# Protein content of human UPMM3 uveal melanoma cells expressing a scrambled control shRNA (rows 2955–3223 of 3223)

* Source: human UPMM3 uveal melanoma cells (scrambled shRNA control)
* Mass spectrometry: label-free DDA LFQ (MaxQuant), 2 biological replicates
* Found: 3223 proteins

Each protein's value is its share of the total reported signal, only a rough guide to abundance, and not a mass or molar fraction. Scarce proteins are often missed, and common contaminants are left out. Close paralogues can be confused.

LRWD1 [Q9UFC0]: 4.7 ppm, found in 1 of 2; SDF2 [Q99470]: 4.7 ppm, found in 1 of 2; MRPL10 [Q7Z7H8]: 4.7 ppm; TMEM131 [Q92545]: 4.6 ppm, found in 1 of 2; ADGRE5 [P48960]: 4.6 ppm, found in 1 of 2; TIMM23 [O14925]: 4.6 ppm, found in 1 of 2; RIOK1 [Q9BRS2]: 4.6 ppm, found in 1 of 2; TNS2 [Q63HR2]: 4.6 ppm, found in 1 of 2; ERBIN [Q96RT1]: 4.6 ppm, found in 1 of 2; CFAP298 [P57076]: 4.6 ppm, found in 1 of 2; CPS1 [P31327]: 4.5 ppm, found in 1 of 2; ECSIT [Q9BQ95]: 4.5 ppm, found in 1 of 2; CAMSAP2 [Q08AD1]: 4.5 ppm, found in 1 of 2; PYM1 [Q9BRP8]: 4.5 ppm, found in 1 of 2; TMTC3 [Q6ZXV5]: 4.5 ppm, found in 1 of 2; NTMT1 [Q9BV86]: 4.5 ppm, found in 1 of 2; CLNS1A [P54105]: 4.5 ppm, found in 1 of 2; TBCK [Q8TEA7]: 4.4 ppm, found in 1 of 2; NTPCR [Q9BSD7]: 4.4 ppm, found in 1 of 2; EIF4E2 [O60573]: 4.4 ppm, found in 1 of 2; PPP1R9B [Q96SB3]: 4.4 ppm, found in 1 of 2; GPKOW [Q92917]: 4.4 ppm, found in 1 of 2; CIAPIN1 [Q6FI81]: 4.4 ppm, found in 1 of 2; SSH3 [Q8TE77]: 4.4 ppm, found in 1 of 2; THOC6 [Q86W42]: 4.4 ppm, found in 1 of 2.
STK11IP [Q8N1F8]: 4.4 ppm, found in 1 of 2; MPRIP [Q6WCQ1]: 4.4 ppm, found in 1 of 2; RCL1 [Q9Y2P8]: 4.4 ppm, found in 1 of 2; DPH2 [Q9BQC3]: 4.3 ppm; THOC5 [Q13769]: 4.3 ppm, found in 1 of 2; LUC7L [Q9NQ29]: 4.3 ppm, found in 1 of 2; SNRPG/SNRPGP15 [P62308]: 4.3 ppm, found in 1 of 2; ABCC4 [O15439]: 4.3 ppm, found in 1 of 2; MRPL23 [Q16540]: 4.3 ppm, found in 1 of 2; MAVS [Q7Z434]: 4.3 ppm, found in 1 of 2; VPS8 [Q8N3P4]: 4.3 ppm, found in 1 of 2; KYAT3 [Q6YP21]: 4.3 ppm, found in 1 of 2; JAGN1 [Q8N5M9]: 4.2 ppm, found in 1 of 2; SLC35E1 [Q96K37]: 4.2 ppm, found in 1 of 2; SH3PXD2A [Q5TCZ1]: 4.2 ppm, found in 1 of 2; TBC1D13 [Q9NVG8]: 4.2 ppm, found in 1 of 2; KNTC1 [P50748]: 4.2 ppm, found in 1 of 2; MRPL18 [Q9H0U6]: 4.2 ppm, found in 1 of 2; LNPEP [Q9UIQ6]: 4.2 ppm, found in 1 of 2; DOCK4 [Q8N1I0]: 4.2 ppm, found in 1 of 2; SBNO1 [A3KN83]: 4.2 ppm, found in 1 of 2; DCAF13 [Q9NV06]: 4.1 ppm, found in 1 of 2; POLA2 [Q14181]: 4.1 ppm, found in 1 of 2; DENND4C [Q5VZ89]: 4.1 ppm, found in 1 of 2; TPRKB [Q9Y3C4]: 4.1 ppm.
MRPL17 [Q9NRX2]: 4.1 ppm, found in 1 of 2; EMC2 [Q15006]: 4.1 ppm, found in 1 of 2; CCNT1 [O60563]: 4.1 ppm, found in 1 of 2; GAMT [Q14353]: 4.1 ppm, found in 1 of 2; MVB12A [Q96EY5]: 4 ppm, found in 1 of 2; ALG8 [Q9BVK2]: 4 ppm, found in 1 of 2; ERAL1 [O75616]: 4 ppm, found in 1 of 2; PLCB1 [Q9NQ66]: 4 ppm, found in 1 of 2; SAR1B [Q9Y6B6]: 4 ppm, found in 1 of 2; SARDH [Q9UL12]: 4 ppm, found in 1 of 2; CRELD2 [Q6UXH1]: 4 ppm, found in 1 of 2; ZFPL1 [O95159]: 4 ppm, found in 1 of 2; PPAN [Q9NQ55]: 4 ppm, found in 1 of 2; PACSIN3 [Q9UKS6]: 4 ppm, found in 1 of 2; NR4A3 [Q92570]: 4 ppm, found in 1 of 2; ARMC10 [Q8N2F6]: 4 ppm, found in 1 of 2; GALNT1 [Q10472]: 4 ppm, found in 1 of 2; BRAT1 [Q6PJG6]: 4 ppm, found in 1 of 2; TP53I3 [Q53FA7]: 4 ppm, found in 1 of 2; FYN [P06241]: 4 ppm, found in 1 of 2; RBM22 [Q9NW64]: 3.9 ppm, found in 1 of 2; POLR2E [P19388]: 3.9 ppm, found in 1 of 2; MPV17 [P39210]: 3.9 ppm, found in 1 of 2; METTL13 [Q8N6R0]: 3.9 ppm, found in 1 of 2; PIGU [Q9H490]: 3.8 ppm.
KIRREL1 [Q96J84]: 3.8 ppm, found in 1 of 2; NGLY1 [Q96IV0]: 3.8 ppm, found in 1 of 2; PCID2 [Q5JVF3]: 3.8 ppm, found in 1 of 2; PRPF39 [Q86UA1]: 3.8 ppm, found in 1 of 2; CDK7 [P50613]: 3.8 ppm, found in 1 of 2; ANTXR1 [Q9H6X2]: 3.8 ppm, found in 1 of 2; GTPBP6 [O43824]: 3.8 ppm, found in 1 of 2; ARID2 [Q68CP9]: 3.7 ppm, found in 1 of 2; UFM1 [P61960]: 3.7 ppm, found in 1 of 2; F8A1 [P23610]: 3.7 ppm, found in 1 of 2; ZEB2 [O60315]: 3.7 ppm, found in 1 of 2; PPP4R3A [Q6IN85]: 3.7 ppm, found in 1 of 2; EIPR1 [Q53HC9]: 3.7 ppm, found in 1 of 2; RFT1 [Q96AA3]: 3.7 ppm, found in 1 of 2; LARP7 [Q4G0J3]: 3.6 ppm, found in 1 of 2; CDK17 [Q00537]: 3.6 ppm, found in 1 of 2; ARAF [P10398]: 3.5 ppm, found in 1 of 2; SIAE [Q9HAT2]: 3.5 ppm, found in 1 of 2; NADSYN1 [Q6IA69]: 3.5 ppm, found in 1 of 2; GDAP2 [Q9NXN4]: 3.5 ppm, found in 1 of 2; MED23 [Q9ULK4]: 3.5 ppm, found in 1 of 2; NDUFAF6 [Q330K2]: 3.5 ppm, found in 1 of 2; HACL1 [Q9UJ83]: 3.5 ppm, found in 1 of 2; DDX50 [Q9BQ39]: 3.5 ppm, found in 1 of 2; CLMN [Q96JQ2]: 3.5 ppm, found in 1 of 2.
GLRX5 [Q86SX6]: 3.5 ppm, found in 1 of 2; WASH6P [Q9NQA3]: 3.5 ppm, found in 1 of 2; NHEJ1 [Q9H9Q4]: 3.4 ppm, found in 1 of 2; DPH5 [Q9H2P9]: 3.4 ppm, found in 1 of 2; GTPBP2 [Q9BX10]: 3.4 ppm, found in 1 of 2; MYO5B [Q9ULV0]: 3.4 ppm, found in 1 of 2; ZNF622 [Q969S3]: 3.4 ppm, found in 1 of 2; ITSN1 [Q15811]: 3.4 ppm, found in 1 of 2; ATF7IP [Q6VMQ6]: 3.3 ppm, found in 1 of 2; MRTFA [Q969V6]: 3.3 ppm, found in 1 of 2; B4GAT1 [O43505]: 3.3 ppm, found in 1 of 2; CBL [P22681]: 3.3 ppm, found in 1 of 2; FLCN [Q8NFG4]: 3.2 ppm, found in 1 of 2; OTULIN [Q96BN8]: 3.2 ppm, found in 1 of 2; LDLR [P01130]: 3.2 ppm, found in 1 of 2; IGSF8 [Q969P0]: 3.2 ppm, found in 1 of 2; HERC2 [O95714]: 3.2 ppm, found in 1 of 2; ATG2B [Q96BY7]: 3.1 ppm, found in 1 of 2; SH3KBP1 [Q96B97]: 3.1 ppm, found in 1 of 2; SCAF4 [O95104]: 3.1 ppm, found in 1 of 2; PALS1 [Q8N3R9]: 3.1 ppm, found in 1 of 2; VAMP7 [P51809]: 3.1 ppm, found in 1 of 2; S100A16 [Q96FQ6]: 3.1 ppm, found in 1 of 2; ME1 [P48163]: 3.1 ppm, found in 1 of 2; TAP2 [Q03519]: 3.1 ppm, found in 1 of 2.
ACOT8 [O14734]: 3.1 ppm, found in 1 of 2; CWC15 [Q9P013]: 3.1 ppm, found in 1 of 2; SF3B6 [Q9Y3B4]: 3.1 ppm, found in 1 of 2; QPCTL [Q9NXS2]: 3.1 ppm, found in 1 of 2; PRPF38A [Q8NAV1]: 3.1 ppm, found in 1 of 2; GPR89B/GPR89A [P0CG08]: 3 ppm, found in 1 of 2; RBM19 [Q9Y4C8]: 3 ppm, found in 1 of 2; GLT8D1 [Q68CQ7]: 3 ppm, found in 1 of 2; ANAPC5 [Q9UJX4]: 3 ppm, found in 1 of 2; RARS2 [Q5T160]: 3 ppm, found in 1 of 2; NOTCH2 [Q04721]: 3 ppm, found in 1 of 2; C17orf75 [Q9HAS0]: 3 ppm, found in 1 of 2; LSM3 [P62310]: 3 ppm, found in 1 of 2; ATG9A [Q7Z3C6]: 2.9 ppm, found in 1 of 2; SELENOI [Q9C0D9]: 2.9 ppm, found in 1 of 2; SMARCD1 [Q96GM5]: 2.9 ppm, found in 1 of 2; COX7A2 [P14406]: 2.9 ppm, found in 1 of 2; PFDN5 [Q99471]: 2.9 ppm, found in 1 of 2; SLAIN2 [Q9P270]: 2.9 ppm, found in 1 of 2; UNK [Q9C0B0]: 2.9 ppm, found in 1 of 2; RILPL1 [Q5EBL4]: 2.9 ppm, found in 1 of 2; OSBPL11 [Q9BXB4]: 2.9 ppm, found in 1 of 2; ILRUN [Q9H6K1]: 2.9 ppm, found in 1 of 2; DDB2 [Q92466]: 2.9 ppm, found in 1 of 2; USP9Y [O00507]: 2.9 ppm, found in 1 of 2.
EPG5 [Q9HCE0]: 2.9 ppm, found in 1 of 2; WDR75 [Q8IWA0]: 2.9 ppm, found in 1 of 2; PPIL4 [Q8WUA2]: 2.9 ppm, found in 1 of 2; RAP2B [P61225]: 2.8 ppm, found in 1 of 2; ITGA1 [P56199]: 2.8 ppm, found in 1 of 2; MYL6B [P14649]: 2.8 ppm, found in 1 of 2; RBBP5 [Q15291]: 2.8 ppm, found in 1 of 2; AFG2A [Q8NB90]: 2.8 ppm, found in 1 of 2; AFDN [J3KN01]: 2.8 ppm, found in 1 of 2; CHMP7 [Q8WUX9]: 2.8 ppm, found in 1 of 2; MED14 [O60244]: 2.7 ppm, found in 1 of 2; CDIPT [O14735]: 2.7 ppm, found in 1 of 2; FXN [Q16595]: 2.7 ppm, found in 1 of 2; MT-ND4 [P03905]: 2.6 ppm, found in 1 of 2; SLC16A6 [O15403]: 2.6 ppm, found in 1 of 2; SLMAP [Q14BN4]: 2.5 ppm, found in 1 of 2; ZNF384 [Q8TF68]: 2.5 ppm, found in 1 of 2; GMIP [Q9P107]: 2.5 ppm, found in 1 of 2; USP32 [Q8NFA0]: 2.5 ppm, found in 1 of 2; RFX1 [P22670]: 2.5 ppm, found in 1 of 2; IMP4 [Q96G21]: 2.5 ppm, found in 1 of 2; GCFC2 [P16383]: 2.5 ppm, found in 1 of 2; RBBP6 [Q7Z6E9]: 2.5 ppm, found in 1 of 2; POLR1E [Q9GZS1]: 2.5 ppm, found in 1 of 2; DDX55 [Q8NHQ9]: 2.4 ppm, found in 1 of 2.
LAMA5 [O15230]: 2.4 ppm, found in 1 of 2; NIFK [Q9BYG3]: 2.4 ppm, found in 1 of 2; SCFD2 [Q8WU76]: 2.4 ppm, found in 1 of 2; PODXL2 [Q9NZ53]: 2.4 ppm, found in 1 of 2; NIPBL [Q6KC79]: 2.2 ppm, found in 1 of 2; INTS14 [Q96SY0]: 2.1 ppm, found in 1 of 2; HDGFL3 [Q9Y3E1]: 2.1 ppm, found in 1 of 2; SLC45A2 [Q9UMX9]: 2.1 ppm, found in 1 of 2; PALD1 [Q9ULE6]: 2.1 ppm, found in 1 of 2; TRPV4 [Q9HBA0]: 2 ppm, found in 1 of 2; FASTKD3 [Q14CZ7]: 2 ppm, found in 1 of 2; CHUK [O15111]: 2 ppm, found in 1 of 2; TMSB10 [P63313]: 2 ppm, found in 1 of 2; DHRSX [Q8N5I4]: 2 ppm, found in 1 of 2; MAGED1 [Q9Y5V3]: 2 ppm, found in 1 of 2; ARGLU1 [Q9NWB6]: 1.9 ppm, found in 1 of 2; ABHD5 [Q8WTS1]: 1.9 ppm, found in 1 of 2; CMSS1 [Q9BQ75]: 1.9 ppm, found in 1 of 2; SPAST [Q9UBP0]: 1.9 ppm, found in 1 of 2; PKMYT1 [Q99640]: 1.9 ppm, found in 1 of 2; TAF2 [Q6P1X5]: 1.9 ppm, found in 1 of 2; TMF1 [P82094]: 1.8 ppm, found in 1 of 2; PSMG2 [Q969U7]: 1.8 ppm, found in 1 of 2; SMARCAD1 [Q9H4L7]: 1.8 ppm, found in 1 of 2; LSM5 [Q9Y4Y9]: 1.8 ppm, found in 1 of 2.
CCNB1 [P14635]: 1.8 ppm, found in 1 of 2; WDR46 [O15213]: 1.8 ppm, found in 1 of 2; DYM [Q7RTS9]: 1.8 ppm, found in 1 of 2; CITED1 [Q99966]: 1.8 ppm, found in 1 of 2; SLC30A7 [Q8NEW0]: 1.7 ppm, found in 1 of 2; POLR3C [Q9BUI4]: 1.7 ppm, found in 1 of 2; NCAPD3 [P42695]: 1.7 ppm, found in 1 of 2; DHX38 [Q92620]: 1.7 ppm, found in 1 of 2; WNK2 [Q9Y3S1]: 1.7 ppm, found in 1 of 2; NCAPG2 [Q86XI2]: 1.7 ppm, found in 1 of 2; NOSIP [Q9Y314]: 1.6 ppm, found in 1 of 2; ZNG1B/ZNG1A/ZNG1F/… [Q8IUF1]: 1.6 ppm, found in 1 of 2; PRKD3 [O94806]: 1.6 ppm, found in 1 of 2; STX18 [Q9P2W9]: 1.6 ppm, found in 1 of 2; TAF6 [P49848]: 1.6 ppm, found in 1 of 2; EHMT2 [Q96KQ7]: 1.6 ppm, found in 1 of 2; PRPF38B [Q5VTL8]: 1.5 ppm, found in 1 of 2; CDC40 [O60508]: 1.5 ppm, found in 1 of 2; PAK1 [Q13153]: 1.5 ppm, found in 1 of 2; FKBP5 [Q13451]: 1.5 ppm, found in 1 of 2; FER [P16591]: 1.4 ppm, found in 1 of 2; NFATC1 [O95644]: 1.4 ppm, found in 1 of 2; SETD7 [Q8WTS6]: 1.4 ppm, found in 1 of 2; RBM34 [P42696]: 1.4 ppm, found in 1 of 2; TIMMDC1 [Q9NPL8]: 1.4 ppm, found in 1 of 2.
ZMYND8 [Q9ULU4]: 1.4 ppm, found in 1 of 2; DDX51 [Q8N8A6]: 1.4 ppm, found in 1 of 2; IFT27 [Q9BW83]: 1.3 ppm, found in 1 of 2; UTP6 [Q9NYH9]: 1.3 ppm, found in 1 of 2; DCK [P27707]: 1.3 ppm, found in 1 of 2; MFAP1 [P55081]: 1.3 ppm, found in 1 of 2; POLR1G [O15446]: 1.3 ppm, found in 1 of 2; CBX8 [Q9HC52]: 1.3 ppm, found in 1 of 2; IMP3 [Q9NV31]: 1.3 ppm, found in 1 of 2; SLTM [Q9NWH9]: 1.2 ppm, found in 1 of 2; ABL1 [P00519]: 1.2 ppm, found in 1 of 2; RDH10 [Q8IZV5]: 1.2 ppm, found in 1 of 2; ERCC4 [Q92889]: 1.2 ppm, found in 1 of 2; RPS29 [P62273]: 1.1 ppm, found in 1 of 2; VANGL1 [Q8TAA9]: 1.1 ppm, found in 1 of 2; RAB24 [Q969Q5]: 1 ppm, found in 1 of 2; SKP1 [P63208]: 1 ppm, found in 1 of 2; SMYD3 [Q9H7B4]: 0.99 ppm, found in 1 of 2; YIPF5 [Q969M3]: 0.96 ppm, found in 1 of 2; DRAP1 [Q14919]: 0.96 ppm, found in 1 of 2; PGGT1B [P53609]: 0.9 ppm, found in 1 of 2; ATRN [O75882]: 0.87 ppm, found in 1 of 2; VPS37A [Q8NEZ2]: 0.87 ppm, found in 1 of 2; MAF1 [Q9H063]: 0.85 ppm, found in 1 of 2; PPIL2 [Q13356]: 0.84 ppm, found in 1 of 2.
ESF1 [Q9H501]: 0.83 ppm, found in 1 of 2; ZC3H4 [Q9UPT8]: 0.81 ppm, found in 1 of 2; RIOX2 [Q8IUF8]: 0.81 ppm, found in 1 of 2; GINS1 [Q14691]: 0.78 ppm, found in 1 of 2; TRIT1 [Q9H3H1]: 0.77 ppm, found in 1 of 2; TEX2 [Q8IWB9]: 0.77 ppm, found in 1 of 2; FBXL20 [Q96IG2]: 0.76 ppm, found in 1 of 2; IREB2 [P48200]: 0.69 ppm, found in 1 of 2; NUF2 [Q9BZD4]: 0.64 ppm, found in 1 of 2; USP46 [P62068]: 0.55 ppm, found in 1 of 2; MOCS3 [O95396]: 0.54 ppm, found in 1 of 2; CTTNBP2NL [Q9P2B4]: 0.49 ppm, found in 1 of 2; ZNFX1 [Q9P2E3]: 0.48 ppm, found in 1 of 2; NSMAF [Q92636]: 0.41 ppm, found in 1 of 2; SLC26A6 [Q9BXS9]: 0.41 ppm, found in 1 of 2; MRM1 [Q6IN84]: 0.4 ppm, found in 1 of 2; LRCH4 [O75427]: 0.37 ppm, found in 1 of 2; OGFOD2 [Q6N063]: 0.31 ppm, found in 1 of 2; PLEKHM2 [Q8IWE5]: 0.2 ppm, found in 1 of 2.